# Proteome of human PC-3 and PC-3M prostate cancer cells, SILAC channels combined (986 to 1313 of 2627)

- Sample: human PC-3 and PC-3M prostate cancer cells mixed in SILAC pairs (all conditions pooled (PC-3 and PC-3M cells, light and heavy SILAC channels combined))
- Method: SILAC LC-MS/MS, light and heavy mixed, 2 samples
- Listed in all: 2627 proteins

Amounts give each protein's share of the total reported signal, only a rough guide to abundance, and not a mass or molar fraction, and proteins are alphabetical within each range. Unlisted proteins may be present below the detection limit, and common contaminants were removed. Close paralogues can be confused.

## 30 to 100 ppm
gene name	protein name
ABHD10	Palmitoyl-protein thioesterase ABHD10, mitochondrial
ACADM	Medium-chain specific acyl-CoA dehydrogenase, mitochondrial
ACO1	Cytoplasmic aconitate hydratase
ACOX1	Peroxisomal acyl-coenzyme A oxidase 1
ACP1	Low molecular weight phosphotyrosine protein phosphatase
ACSL4	Long-chain-fatty-acid--CoA ligase 4
ACTL6A	Actin-like protein 6A
ACTR1A	Alpha-centractin
ADRM1	Proteasomal ubiquitin receptor ADRM1
AFG3L2	Mitochondrial inner membrane m-AAA protease component AFG3L2
AGK	Acylglycerol kinase, mitochondrial
AHCYL1	S-adenosylhomocysteine hydrolase-like protein 1
AKR1A1	Aldo-keto reductase family 1 member A1
ANKRD6	Ankyrin repeat domain-containing protein 6
ANP32A	Acidic leucine-rich nuclear phosphoprotein 32 family member A
ANPEP	Aminopeptidase N
AP1M1	AP-1 complex subunit mu-1
AP3B1	AP-3 complex subunit beta-1
AP3M1	AP-3 complex subunit mu-1
API5	Apoptosis inhibitor 5
APMAP	Adipocyte plasma membrane-associated protein
ARF5	ADP-ribosylation factor 5
ARL8B	ADP-ribosylation factor-like protein 8B
ATG3	Ubiquitin-like-conjugating enzyme ATG3
ATL3	Atlastin-3
ATP5PB	ATP synthase peripheral stalk subunit b, mitochondrial
ATP5PO	ATP synthase peripheral stalk subunit OSCP, mitochondrial
ATP6V1B2/ATP6V1B1	V-type proton ATPase subunit B, brain isoform
ATXN2L	Ataxin-2-like protein
CALD1	Caldesmon
CALM1	Calmodulin
CBR3	Carbonyl reductase [NADPH] 3
CBX1	Chromobox protein homolog 1
CBX5	Chromobox protein homolog 5
CCAR2	Cell cycle and apoptosis regulator protein 2
CCDC50	Coiled-coil domain-containing protein 50
CCDC6	Coiled-coil domain-containing protein 6
CDC42BPB	Serine/threonine-protein kinase MRCK beta
CDCP1	CUB domain-containing protein 1
CDK5	Cyclin-dependent kinase 5
CDV3	CDV3 homolog
CERS2	Ceramide synthase 2
CFL2	Cofilin-2
CHERP	Calcium homeostasis endoplasmic reticulum protein
CKAP5	Cytoskeleton-associated protein 5
CLINT1	Clathrin interactor 1
CNOT1	CCR4-NOT transcription complex subunit 1
COL6A1	Collagen alpha-1(VI) chain
COPE	Coatomer subunit epsilon
COPG2	Coatomer subunit gamma-2
COPS2	COP9 signalosome complex subunit 2
COPS3	COP9 signalosome complex subunit 3
CPOX	Oxygen-dependent coproporphyrinogen-III oxidase, mitochondrial
CPSF1	Cleavage and polyadenylation specificity factor subunit 1
CPSF6	Cleavage and polyadenylation specificity factor subunit 6
CRYBG1	Beta/gamma crystallin domain-containing protein 1
CTNNB1	Catenin beta-1
CUL3	Cullin-3
CUL4B	Cullin-4B
DAP3	Small ribosomal subunit protein mS29
DAZAP1	DAZ-associated protein 1
DBNL	Drebrin-like protein
DCTN1	Dynactin subunit 1
DDT/DDTL	D-dopachrome decarboxylase
DDX42	ATP-dependent RNA helicase DDX42
DENR	Density-regulated protein
DFFA	DNA fragmentation factor subunit alpha
DGAT1	Diacylglycerol O-acyltransferase 1
DHX30	ATP-dependent RNA helicase DHX30
DKC1	H/ACA ribonucleoprotein complex subunit DKC1
DLGAP4	Disks large-associated protein 4
DNAJA3	DnaJ homolog subfamily A member 3, mitochondrial
DNAJB11	DnaJ homolog subfamily B member 11
DNAJC7	DnaJ homolog subfamily C member 7
DNAJC8	DnaJ homolog subfamily C member 8
DNM1L	Dynamin-1-like protein
DPP9	Dipeptidyl peptidase 9
DSP	Desmoplakin
DTYMK	Thymidylate kinase
DYNC1LI2	Cytoplasmic dynein 1 light intermediate chain 2
EBP	3-beta-hydroxysteroid-Delta(8),Delta(7)-isomerase
ECH1	Delta(3,5)-Delta(2,4)-dienoyl-CoA isomerase, mitochondrial
EIF2AK2	Interferon-induced, double-stranded RNA-activated protein kinase
EIF2D	Eukaryotic translation initiation factor 2D
EIF4E	Eukaryotic translation initiation factor 4E
ELP1	Elongator complex protein 1
EMD	Emerin
EML4	Echinoderm microtubule-associated protein-like 4
ENO2/ENO3	Gamma-enolase
ERCC6L	DNA excision repair protein ERCC-6-like
ERP44	Endoplasmic reticulum resident protein 44
ESYT2	Extended synaptotagmin-2
EWSR1	RNA-binding protein EWS
FAF2	FAS-associated factor 2
FAM120A	Constitutive coactivator of PPAR-gamma-like protein 1
FAM162A	Protein FAM162A
FBXO3	F-box only protein 3
FKBP8	Peptidyl-prolyl cis-trans isomerase FKBP8
FTH1	Ferritin heavy chain
FUBP3	Far upstream element-binding protein 3
G3BP2	Ras GTPase-activating protein-binding protein 2
GALNT2	Polypeptide N-acetylgalactosaminyltransferase 2
GFM1	Elongation factor G, mitochondrial
GFUS	GDP-L-fucose synthase
GLUL	Glutamine synthetase
GMDS	GDP-mannose 4,6 dehydratase
GMFB	Glia maturation factor beta
GNL3	Guanine nucleotide-binding protein-like 3
GORASP2	Golgi reassembly-stacking protein 2
GRB2	Growth factor receptor-bound protein 2
GRWD1	Glutamate-rich WD repeat-containing protein 1
GSN	Gelsolin
GSS	Glutathione synthetase
GSTK1	Glutathione S-transferase kappa 1
GSTM3	Glutathione S-transferase Mu 3
GSTO1	Glutathione S-transferase omega-1
GTF2I	General transcription factor II-I
H1-3	Histone H1.3
H1-4	Histone H1.4
H2BC21/H2BC3/H2BC17/…	Histone H2B type 2-E
HBS1L	HBS1-like protein
HDGFL2	Hepatoma-derived growth factor-related protein 2
HEATR1	HEAT repeat-containing protein 1
HECTD1	E3 ubiquitin-protein ligase HECTD1
HERC4	Probable E3 ubiquitin-protein ligase HERC4
HLTF	Helicase-like transcription factor
HM13	Signal peptide peptidase
HNRNPLL	Heterogeneous nuclear ribonucleoprotein L-like
HNRNPUL1	Heterogeneous nuclear ribonucleoprotein U-like protein 1
HPCAL1	Hippocalcin-like protein 1
HSDL2	Hydroxysteroid dehydrogenase-like protein 2
HSP90AB2P	Putative heat shock protein HSP 90-beta 2
HSPA4L	Heat shock 70 kDa protein 4L
IDE	Insulin-degrading enzyme
IFRD1	Interferon-related developmental regulator 1
IGF2BP3	Insulin-like growth factor 2 mRNA-binding protein 3
IGF2R	Cation-independent mannose-6-phosphate receptor
IL18	Interleukin-18
IMPA1	Inositol monophosphatase 1
INF2	Inverted formin-2
IPO4	Importin-4
IRF2BPL	Probable E3 ubiquitin-protein ligase IRF2BPL
ITGA3	Integrin alpha-3
ITGA6	Integrin alpha-6
ITPR3	Inositol 1,4,5-trisphosphate-gated calcium channel ITPR3
IVD	Isovaleryl-CoA dehydrogenase, mitochondrial
KIF5C/KIF5A	Kinesin heavy chain isoform 5C
KIFBP	KIF-binding protein
KLC1	Kinesin light chain 1
KPNA1	Importin subunit alpha-5
KRI1	Protein KRI1 homolog
KRR1	KRR1 small subunit processome component homolog
LACTB2	Endoribonuclease LACTB2
LARP4	La-related protein 4
LAS1L	Ribosomal biogenesis protein LAS1L
LMAN2	Vesicular integral-membrane protein VIP36
LPCAT1	Lysophosphatidylcholine acyltransferase 1
LRRFIP1	Leucine-rich repeat flightless-interacting protein 1
LSM3	U6 snRNA-associated Sm-like protein LSm3
LXN	Latexin
MACF1	Microtubule-actin cross-linking factor 1, isoforms 1/2/3/4/5
MAP2K1	Dual specificity mitogen-activated protein kinase kinase 1
MAPK1	Mitogen-activated protein kinase 1
MBOAT7	Membrane-bound acylglycerophosphatidylinositol O-acyltransferase MBOAT7
MDC1	Mediator of DNA damage checkpoint protein 1
ME2	NAD-dependent malic enzyme, mitochondrial
METAP1	Methionine aminopeptidase 1
METTL13	eEF1A lysine and N-terminal methyltransferase
MGST1	Microsomal glutathione S-transferase 1
MIA3	Transport and Golgi organization protein 1 homolog
MKI67	Proliferation marker protein Ki-67
MMTAG2	Multiple myeloma tumor-associated protein 2
MPRIP	Myosin phosphatase Rho-interacting protein
MRPS22	Small ribosomal subunit protein mS22
MSH2	DNA mismatch repair protein Msh2
MTA1	Metastasis-associated protein MTA1
MTCH2	Mitochondrial carrier homolog 2
MTPN	Myotrophin
MYH14	Myosin-14
MYL12A/MYL12B/MYL9	Myosin regulatory light chain 12A
MYO1E	Unconventional myosin-Ie
NAA25	N-alpha-acetyltransferase 25, NatB auxiliary subunit
NCKAP1	Nck-associated protein 1
NDUFA4	Cytochrome c oxidase subunit NDUFA4
NDUFS2	NADH dehydrogenase [ubiquinone] iron-sulfur protein 2, mitochondrial
NDUFS3	NADH dehydrogenase [ubiquinone] iron-sulfur protein 3, mitochondrial
NMD3	60S ribosomal export protein NMD3
NOC3L	Nucleolar complex protein 3 homolog
NOL11	Nucleolar protein 11
NOMO1/NOMO3/NOMO2	BOS complex subunit NOMO1
NSDHL	Sterol-4-alpha-carboxylate 3-dehydrogenase, decarboxylating
NUDT21	Cleavage and polyadenylation specificity factor subunit 5
NUDT5	ADP-sugar pyrophosphatase
NUMA1	Nuclear mitotic apparatus protein 1
NUP188	Nucleoporin NUP188
NUP205	Nuclear pore complex protein Nup205
NUP214	Nuclear pore complex protein Nup214
NUP85	Nuclear pore complex protein Nup85
NUP88	Nuclear pore complex protein Nup88
OAS3	2'-5'-oligoadenylate synthase 3
OGT	UDP-N-acetylglucosamine--peptide N-acetylglucosaminyltransferase 110 kDa subunit
PABPN1	Polyadenylate-binding protein 2
PAPOLA	Poly(A) polymerase alpha
PBDC1	Protein PBDC1
PDE12	2',5'-phosphodiesterase 12
PDXK	Pyridoxal kinase
PFAS	Phosphoribosylformylglycinamidine synthase
PITPNB	Phosphatidylinositol transfer protein beta isoform
PKN2	Serine/threonine-protein kinase N2
PLAA	Phospholipase A-2-activating protein
PMPCA	Mitochondrial-processing peptidase subunit alpha
PMPCB	Mitochondrial-processing peptidase subunit beta
POLR2B	DNA-directed RNA polymerase II subunit RPB2
POLR2E	DNA-directed RNA polymerases I, II, and III subunit RPABC1
PPA2	Inorganic pyrophosphatase 2, mitochondrial
PPAN	Suppressor of SWI4 1 homolog
PPP1R12A	Protein phosphatase 1 regulatory subunit 12A
PPP3CB	Serine/threonine-protein phosphatase 2B catalytic subunit beta isoform
PPP6C	Serine/threonine-protein phosphatase 6 catalytic subunit
PRKAA1	5'-AMP-activated protein kinase catalytic subunit alpha-1
PRMT3	Protein arginine N-methyltransferase 3
PRP4K	Serine/threonine-protein kinase PRP4 homolog
PRPF3	U4/U6 small nuclear ribonucleoprotein Prp3
PRPF40A	Pre-mRNA-processing factor 40 homolog A
PRPS2	Ribose-phosphate pyrophosphokinase 2
PSIP1	PC4 and SFRS1-interacting protein
PSMB7	Proteasome subunit beta type-7
PSMD6	26S proteasome non-ATPase regulatory subunit 6
PSMD9	26S proteasome non-ATPase regulatory subunit 9
PSME2	Proteasome activator complex subunit 2
PSME3	Proteasome activator complex subunit 3
PSMF1	Proteasome inhibitor PI31 subunit
PSMG1	Proteasome assembly chaperone 1
PTBP2	Polypyrimidine tract-binding protein 2
PTMA	Prothymosin alpha
PTPA	Serine/threonine-protein phosphatase 2A activator
PTPN11	Tyrosine-protein phosphatase non-receptor type 11
PWP2	Periodic tryptophan protein 2 homolog
PYCR2	Pyrroline-5-carboxylate reductase 2
RAB35	Ras-related protein Rab-35
RAB3D	Ras-related protein Rab-3D
RAB8A/RAB8B	Ras-related protein Rab-8A
RAE1	mRNA export factor RAE1
RALA	Ras-related protein Ral-A
RALY	RNA-binding protein Raly
RAP2B	Ras-related protein Rap-2b
RBM12	RNA-binding protein 12
RBM4B/RBM4	RNA-binding protein 4B
RBX1	E3 ubiquitin-protein ligase RBX1
RHEB	GTP-binding protein Rheb
RNMT	mRNA cap guanine-N(7) methyltransferase
RNPEP	Aminopeptidase B
RNPS1	RNA-binding protein with serine-rich domain 1
RPS6KA1	Ribosomal protein S6 kinase alpha-1
RRAS	Ras-related protein R-Ras
RRM2	Ribonucleoside-diphosphate reductase subunit M2
RRS1	Ribosome biogenesis regulatory protein homolog
RTRAF	RNA transcription, translation and transport factor protein
SCCPDH	Saccharopine dehydrogenase-like oxidoreductase
SCFD1	Sec1 family domain-containing protein 1
SEH1L	Nucleoporin SEH1
SERPINB1	Leukocyte elastase inhibitor
SERPINH1	Serpin H1
SFN	14-3-3 protein sigma
SKP1	S-phase kinase-associated protein 1
SLC25A1	Tricarboxylate transport protein, mitochondrial
SLC25A10	
SLC25A13	Electrogenic aspartate/glutamate antiporter SLC25A13, mitochondrial
SLC38A2	Sodium-coupled neutral amino acid symporter 2
SLC4A7	Sodium bicarbonate cotransporter 3
SLIRP	SRA stem-loop-interacting RNA-binding protein, mitochondrial
SLTM	SAFB-like transcription modulator
SMCHD1	Structural maintenance of chromosomes flexible hinge domain-containing protein 1
SNW1	SNW domain-containing protein 1
SNX6	Sorting nexin-6
SOD2	Superoxide dismutase [Mn], mitochondrial
SPATS2L	SPATS2-like protein
SPR	Sepiapterin reductase
SQOR	Sulfide:quinone oxidoreductase, mitochondrial
SRP14	Signal recognition particle 14 kDa protein
SRPRA	Signal recognition particle receptor subunit alpha
SRPRB	Signal recognition particle receptor subunit beta
SRSF3	Serine/arginine-rich splicing factor 3
STK39	STE20/SPS1-related proline-alanine-rich protein kinase
STOML2	Stomatin-like protein 2, mitochondrial
SUCLG2	Succinate--CoA ligase [GDP-forming] subunit beta, mitochondrial
TARDBP	TAR DNA-binding protein 43
TATDN1	Deoxyribonuclease TATDN1
TBL2	Transducin beta-like protein 2
TBRG4	FAST kinase domain-containing protein 4
TCEA1	Transcription elongation factor A protein 1
TIMM13	Mitochondrial import inner membrane translocase subunit Tim13
TIMM50	Mitochondrial import inner membrane translocase subunit TIM50
TM9SF4	Transmembrane 9 superfamily member 4
TMED2	Transmembrane emp24 domain-containing protein 2
TMED5	Transmembrane emp24 domain-containing protein 5
TMED7	Transmembrane emp24 domain-containing protein 7
TMEM205	Transmembrane protein 205
TMEM33	Transmembrane protein 33
TMEM70	Transmembrane protein 70, mitochondrial
TNPO3	Transportin-3
TPD52L2	Tumor protein D54
TPP2	Tripeptidyl-peptidase 2
TPR	Nucleoprotein TPR
TSFM	Elongation factor Ts, mitochondrial
TSR1	Pre-rRNA-processing protein TSR1 homolog
TTLL12	Tubulin--tyrosine ligase-like protein 12
TUBB8	Tubulin beta-8 chain
UBE2E1/UBE2E2/UBE2E3	Ubiquitin-conjugating enzyme E2 E1
UBR4	E3 ubiquitin-protein ligase UBR4
UCHL3	Ubiquitin carboxyl-terminal hydrolase isozyme L3
UFD1	Ubiquitin recognition factor in ER-associated degradation protein 1
USO1	General vesicular transport factor p115
USP9X/USP9Y	Ubiquitin carboxyl-terminal hydrolase 9X
UTP18	U3 small nucleolar RNA-associated protein 18 homolog
UTP4	U3 small nucleolar RNA-associated protein 4 homolog
VPS29	Vacuolar protein sorting-associated protein 29
VRK1	Serine/threonine-protein kinase VRK1
WASHC2A/WASHC2C	WASH complex subunit 2A
WDFY1	WD repeat and FYVE domain-containing protein 1
WDR4	tRNA (guanine-N(7)-)-methyltransferase non-catalytic subunit WDR4
WDR5	WD repeat-containing protein 5
WDR82	WD repeat-containing protein 82
XPNPEP1	Xaa-Pro aminopeptidase 1
XPO5	Exportin-5
YWHAH	14-3-3 protein eta
ZC3HAV1	Zinc finger CCCH-type antiviral protein 1
ZNF207	BUB3-interacting and GLEBS motif-containing protein ZNF207